Whole-cell proteome of the human RERF-LC-KJ lung adenocarcinoma cell line (rows 1–232 of 3257)

RERF-LC-KJ is an established human lung adenocarcinoma cell line. Whole-cell protein extracts were digested, fractionated and analysed by label-free LC-MS/MS, and proteins were ranked by the number of spectra matched to them.

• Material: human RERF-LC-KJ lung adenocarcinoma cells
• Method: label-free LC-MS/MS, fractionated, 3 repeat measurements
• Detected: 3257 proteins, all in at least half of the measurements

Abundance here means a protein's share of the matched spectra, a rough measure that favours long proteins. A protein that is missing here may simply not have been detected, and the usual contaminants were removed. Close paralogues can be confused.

gene	protein id	protein	abundance (%)
KRT19	P08727	Keratin, type I cytoskeletal 19	2.9
PLEC	Q15149	Plectin	2.4
ACTB	P60709	Actin, cytoplasmic 1	1.6
KRT8	P05787	Keratin, type II cytoskeletal 8	1.3
GAPDH	P04406	Glyceraldehyde-3-phosphate dehydrogenase	1.2
KRT18	P05783	Keratin, type I cytoskeletal 18	1.1
AHNAK	Q09666	Neuroblast differentiation-associated protein AHNAK	1.1
AGR2	O95994	Anterior gradient protein 2 homolog	1
FASN	P49327	Fatty acid synthase	0.76
KRT7	P08729	Keratin, type II cytoskeletal 7	0.69
HSPA5	P11021	Endoplasmic reticulum chaperone BiP	0.68
LDHA	P00338	L-lactate dehydrogenase A chain	0.68
ANXA2	P07355	Annexin A2	0.67
EEF1A1	P68104	Elongation factor 1-alpha 1	0.64
HSP90AB1	P08238	Heat shock protein HSP 90-beta	0.58
DYNC1H1	Q14204	Cytoplasmic dynein 1 heavy chain 1	0.57
HSPA8	P11142	Heat shock cognate 71 kDa protein	0.56
FLNB	O75369	Filamin-B	0.55
PKM	P14618	Pyruvate kinase PKM	0.49
ACTN4	O43707	Alpha-actinin-4	0.44
CLTC	Q00610	Clathrin heavy chain 1	0.42
EEF2	P13639	Elongation factor 2	0.4
AHNAK2	Q8IVF2	Protein AHNAK2	0.38
SPTAN1	Q13813	Spectrin alpha chain, non-erythrocytic 1	0.36
EZR	P15311	Ezrin	0.36
LGALS3	P17931	Galectin-3	0.36
YWHAE	P62258	14-3-3 protein epsilon	0.36
P4HB	P07237	Protein disulfide-isomerase	0.34
DSP	P15924	Desmoplakin	0.34
ALDOA	P04075	Fructose-bisphosphate aldolase A	0.34
ENO1	P06733	Alpha-enolase	0.33
TUBA1B	P68363	Tubulin alpha-1B chain	0.33
HSP90B1	P14625	Endoplasmin	0.3
TUBB	P07437	Tubulin beta chain	0.29
EPPK1	P58107	Epiplakin	0.28
SPTBN1	Q01082	Spectrin beta chain, non-erythrocytic 1	0.28
H4C1	P62805	Histone H4	0.28
HNRNPA2B1	P22626	Heterogeneous nuclear ribonucleoproteins A2/B1	0.27
TAGLN2	P37802	Transgelin-2	0.27
HSP90AA1	P07900	Heat shock protein HSP 90-alpha	0.27
IQGAP1	P46940	Ras GTPase-activating-like protein IQGAP1	0.27
RRBP1	Q9P2E9	Ribosome-binding protein 1	0.26
LMNA	P02545	Prelamin-A/C	0.25
MYH9	P35579	Myosin-9	0.24
ATP1A1	P05023	Sodium/potassium-transporting ATPase subunit alpha-1	0.24
PRKDC	P78527	DNA-dependent protein kinase catalytic subunit	0.23
PDIA4	P13667	Protein disulfide-isomerase A4	0.23
H2BC5	P58876	Histone H2B type 1-D	0.23
COPA	P53621	Coatomer subunit alpha	0.23
CANX	P27824	Calnexin	0.23
YWHAZ	P63104	14-3-3 protein zeta/delta	0.23
LRPPRC	P42704	Leucine-rich PPR motif-containing protein, mitochondrial	0.22
MYOF	Q9NZM1	Myoferlin	0.22
PRDX1	Q06830	Peroxiredoxin-1	0.22
HSPA1A	P0DMV8	Heat shock 70 kDa protein 1A	0.22
NPM1	P06748	Nucleophosmin	0.22
RPN1	P04843	Dolichyl-diphosphooligosaccharide--protein glycosyltransferase subunit 1	0.21
GCN1	Q92616	Stalled ribosome sensor GCN1	0.21
TPI1	P60174	Triosephosphate isomerase	0.21
PPIA	P62937	Peptidyl-prolyl cis-trans isomerase A	0.21
HNRNPM	P52272	Heterogeneous nuclear ribonucleoprotein M	0.2
ANXA1	P04083	Annexin A1	0.2
PDIA3	P30101	Protein disulfide-isomerase A3	0.2
HSPA9	P38646	Stress-70 protein, mitochondrial	0.2
ATP2A2	P16615	Sarcoplasmic/endoplasmic reticulum calcium ATPase 2	0.2
CFL1	P23528	Cofilin-1	0.19
SLC3A2	P08195	Amino acid transporter heavy chain SLC3A2	0.19
H2AX	P16104	Histone H2AX	0.19
LMO7	Q8WWI1	LIM domain only protein 7	0.18
RPS3	P23396	Small ribosomal subunit protein uS3	0.18
SND1	Q7KZF4	Staphylococcal nuclease domain-containing protein 1	0.18
TKT	P29401	Transketolase	0.18
HYOU1	Q9Y4L1	Hypoxia up-regulated protein 1	0.18
MDH2	P40926	Malate dehydrogenase, mitochondrial	0.18
TRIM28	Q13263	Transcription intermediary factor 1-beta	0.17
CALR	P27797	Calreticulin	0.17
SEC22B	O75396	Vesicle-trafficking protein SEC22b	0.17
ACLY	P53396	ATP-citrate synthase	0.17
EPRS1	P07814	Bifunctional glutamate/proline--tRNA ligase	0.17
ACTA1	P68133	Actin, alpha skeletal muscle	0.17
ARF1	P84077	ADP-ribosylation factor 1	0.16
VCP	P55072	Transitional endoplasmic reticulum ATPase	0.16
PPIB	P23284	Peptidyl-prolyl cis-trans isomerase B	0.16
COPB2	P35606	Coatomer subunit beta'	0.16
GOLGB1	Q14789	Golgin subfamily B member 1	0.16
EEF1G	P26641	Elongation factor 1-gamma	0.16
GANAB	Q14697	Neutral alpha-glucosidase AB	0.15
HNRNPK	P61978	Heterogeneous nuclear ribonucleoprotein K	0.15
CCT8	P50990	T-complex protein 1 subunit theta	0.15
RAB1A	P62820	Ras-related protein Rab-1A	0.15
PPL	O60437	Periplakin	0.15
HNRNPU	Q00839	Heterogeneous nuclear ribonucleoprotein U	0.15
VCL	P18206	Vinculin	0.15
HSPA4	P34932	Heat shock 70 kDa protein 4	0.15
MTHFD1	P11586	C-1-tetrahydrofolate synthase, cytoplasmic	0.14
CKAP4	Q07065	Cytoskeleton-associated protein 4	0.14
HDLBP	Q00341	Vigilin	0.14
HNRNPA1	P09651	Heterogeneous nuclear ribonucleoprotein A1	0.14
IARS1	P41252	Isoleucine--tRNA ligase, cytoplasmic	0.14
PFN1	P07737	Profilin-1	0.13
CALU	O43852	Calumenin	0.13
SYNCRIP	O60506	Heterogeneous nuclear ribonucleoprotein Q	0.13
CCT3	P49368	T-complex protein 1 subunit gamma	0.13
DHX9	Q08211	ATP-dependent RNA helicase A	0.13
CAND1	Q86VP6	Cullin-associated NEDD8-dissociated protein 1	0.13
KIF5B	P33176	Kinesin-1 heavy chain	0.13
CGN	Q9P2M7	Cingulin	0.13
SCEL	O95171	Sciellin	0.13
ANXA5	P08758	Annexin A5	0.13
HSPD1	P10809	60 kDa heat shock protein, mitochondrial	0.12
KTN1	Q86UP2	Kinectin	0.12
SLC25A5	P05141	ADP/ATP translocase 2	0.12
NCL	P19338	Nucleolin	0.12
DST	Q03001	Dystonin	0.12
KPNB1	Q14974	Importin subunit beta-1	0.12
TFRC	P02786	Transferrin receptor protein 1	0.12
HNRNPC	P07910	Heterogeneous nuclear ribonucleoproteins C1/C2	0.12
COPG1	Q9Y678	Coatomer subunit gamma-1	0.12
UBA1	P22314	Ubiquitin-like modifier-activating enzyme 1	0.12
VARS1	P26640	Valine--tRNA ligase	0.12
PLS3	P13797	Plastin-3	0.12
EIF4G1	Q04637	Eukaryotic translation initiation factor 4 gamma 1	0.12
PABPC1	P11940	Polyadenylate-binding protein 1	0.12
BASP1	P80723	Brain acid soluble protein 1	0.12
QARS1	P47897	Glutamine--tRNA ligase	0.12
EIF3A	Q14152	Eukaryotic translation initiation factor 3 subunit A	0.12
CTNNA1	P35221	Catenin alpha-1	0.11
RPSA	P08865	Small ribosomal subunit protein uS2	0.11
PYGL	P06737	Glycogen phosphorylase, liver form	0.11
NQO1	P15559	NAD(P)H dehydrogenase [quinone] 1	0.11
AARS1	P49588	Alanine--tRNA ligase, cytoplasmic	0.11
ATP5F1B	P06576	ATP synthase F(1) complex subunit beta, mitochondrial	0.11
IPO7	O95373	Importin-7	0.11
NME2	P22392	Nucleoside diphosphate kinase B	0.11
XRCC6	P12956	X-ray repair cross-complementing protein 6	0.11
GART	P22102	Trifunctional purine biosynthetic protein adenosine-3	0.11
TCP1	P17987	T-complex protein 1 subunit alpha	0.11
GFPT1	Q06210	Glutamine--fructose-6-phosphate aminotransferase [isomerizing] 1	0.11
LTA4H	P09960	Leukotriene A-4 hydrolase	0.11
EIF4A1	P60842	Eukaryotic initiation factor 4A-I	0.11
COPB1	P53618	Coatomer subunit beta	0.11
ABCD3	P28288	ATP-binding cassette sub-family D member 3	0.11
DCTN1	Q14203	Dynactin subunit 1	0.11
RAN	P62826	GTP-binding nuclear protein Ran	0.11
PRKCSH	P14314	Glucosidase 2 subunit beta	0.11
ACADM	P11310	Medium-chain specific acyl-CoA dehydrogenase, mitochondrial	0.11
ALDH18A1	P54886	Delta-1-pyrroline-5-carboxylate synthase	0.1
CSE1L	P55060	Exportin-2	0.1
EEF1D	P29692	Elongation factor 1-delta	0.1
MAP4	P27816	Microtubule-associated protein 4	0.1
GOLGA3	Q08378	Golgin subfamily A member 3	0.1
SF3B1	O75533	Splicing factor 3B subunit 1	0.1
EVPL	Q92817	Envoplakin	0.1
PGK1	P00558	Phosphoglycerate kinase 1	0.1
S100A6	P06703	Protein S100-A6	0.1
TLN1	Q9Y490	Talin-1	0.1
H3C1	P68431	Histone H3.1	0.1
DDAH1	O94760	N(G),N(G)-dimethylarginine dimethylaminohydrolase 1	0.099
PGAM1	P18669	Phosphoglycerate mutase 1	0.099
LARS1	Q9P2J5	Leucine--tRNA ligase, cytoplasmic	0.097
CLIP1	P30622	CAP-Gly domain-containing linker protein 1	0.096
RPS2	P15880	Small ribosomal subunit protein uS5	0.095
RACK1	P63244	Small ribosomal subunit protein RACK1	0.095
UBA52	P62987	Ubiquitin-ribosomal protein eL40 fusion protein	0.095
RPS3A	P61247	Small ribosomal subunit protein eS1	0.095
HM13	Q8TCT9	Signal peptide peptidase	0.095
SEC31A	O94979	Protein transport protein Sec31A	0.094
SRRM2	Q9UQ35	Serine/arginine repetitive matrix protein 2	0.094
FUBP1	Q96AE4	Far upstream element-binding protein 1	0.094
PDCD6IP	Q8WUM4	Programmed cell death 6-interacting protein	0.094
ITGB1	P05556	Integrin beta-1	0.093
RARS1	P54136	Arginine--tRNA ligase, cytoplasmic	0.093
AHCY	P23526	Adenosylhomocysteinase	0.093
DDB1	Q16531	DNA damage-binding protein 1	0.093
GSTP1	P09211	Glutathione S-transferase P	0.092
IMMT	Q16891	MICOS complex subunit MIC60	0.092
ACADVL	P49748	Very long-chain specific acyl-CoA dehydrogenase, mitochondrial	0.091
GSN	P06396	Gelsolin	0.091
PYGB	P11216	Glycogen phosphorylase, brain form	0.091
RPS4X	P62701	Small ribosomal subunit protein eS4, X isoform	0.091
CCT5	P48643	T-complex protein 1 subunit epsilon	0.091
PDIA6	Q15084	Protein disulfide-isomerase A6	0.09
USO1	O60763	General vesicular transport factor p115	0.09
CAPN1	P07384	Calpain-1 catalytic subunit	0.089
CCT4	P50991	T-complex protein 1 subunit delta	0.089
PFKP	Q01813	ATP-dependent 6-phosphofructokinase, platelet type	0.089
ARF4	P18085	ADP-ribosylation factor 4	0.089
ITGA2	P17301	Integrin alpha-2	0.089
MATR3	P43243	Matrin-3	0.088
STIP1	P31948	Stress-induced-phosphoprotein 1	0.088
XRCC5	P13010	X-ray repair cross-complementing protein 5	0.087
NSUN2	Q08J23	RNA cytosine C(5)-methyltransferase NSUN2	0.087
GTF2I	P78347	General transcription factor II-I	0.087
SLC25A3	Q00325	Solute carrier family 25 member 3	0.087
SFPQ	P23246	Splicing factor, proline- and glutamine-rich	0.086
CLIC1	O00299	Chloride intracellular channel protein 1	0.086
PSMD1	Q99460	26S proteasome non-ATPase regulatory subunit 1	0.086
ILF3	Q12906	Interleukin enhancer-binding factor 3	0.086
TJP2	Q9UDY2	Tight junction protein 2	0.085
TARS1	P26639	Threonine--tRNA ligase 1, cytoplasmic	0.085
ARCN1	P48444	Coatomer subunit delta	0.085
FLNA	P21333	Filamin-A	0.085
ADAR	P55265	Double-stranded RNA-specific adenosine deaminase	0.085
NONO	Q15233	Non-POU domain-containing octamer-binding protein	0.084
EIF3C	Q99613	Eukaryotic translation initiation factor 3 subunit C	0.084
RPLP0	P05388	Large ribosomal subunit protein uL10	0.084
PHB2	Q99623	Prohibitin-2	0.084
EIF3L	Q9Y262	Eukaryotic translation initiation factor 3 subunit L	0.084
RPLP2	P05387	Large ribosomal subunit protein P2	0.083
PA2G4	Q9UQ80	Proliferation-associated protein 2G4	0.083
ALDH1A1	P00352	Aldehyde dehydrogenase 1A1	0.083
RPN2	P04844	Dolichyl-diphosphooligosaccharide--protein glycosyltransferase subunit 2	0.083
PGD	P52209	6-phosphogluconate dehydrogenase, decarboxylating	0.083
TPM4	P67936	Tropomyosin alpha-4 chain	0.082
NUMA1	Q14980	Nuclear mitotic apparatus protein 1	0.082
PSMD2	Q13200	26S proteasome non-ATPase regulatory subunit 2	0.082
NPEPPS	P55786	Puromycin-sensitive aminopeptidase	0.082
CTTN	Q14247	Src substrate cortactin	0.082
USP5	P45974	Ubiquitin carboxyl-terminal hydrolase 5	0.082
INF2	Q27J81	Inverted formin-2	0.081
DIAPH1	O60610	Protein diaphanous homolog 1	0.081
CCT7	Q99832	T-complex protein 1 subunit eta	0.081
MUC5B	Q9HC84	Mucin-5B	0.081
MVP	Q14764	Major vault protein	0.081
YWHAG	P61981	14-3-3 protein gamma	0.08
YWHAQ	P27348	14-3-3 protein theta	0.08
FKBP4	Q02790	Peptidyl-prolyl cis-trans isomerase FKBP4	0.079
SEPTIN9	Q9UHD8	Septin-9	0.079
MYO1C	O00159	Unconventional myosin-Ic	0.079
MCM2	P49736	DNA replication licensing factor MCM2	0.078
CAP1	Q01518	Adenylyl cyclase-associated protein 1	0.078
PPA1	Q15181	Inorganic pyrophosphatase	0.078

Keratins KRT19, KRT8, KRT18 and KRT7 dominate the top of the list, and anterior gradient protein 2 (AGR2), an endoplasmic reticulum protein disulfide isomerase family member typical of mucus-secreting glandular epithelia, is among the most abundant proteins. Long proteins such as plectin and AHNAK are favoured by spectrum counting.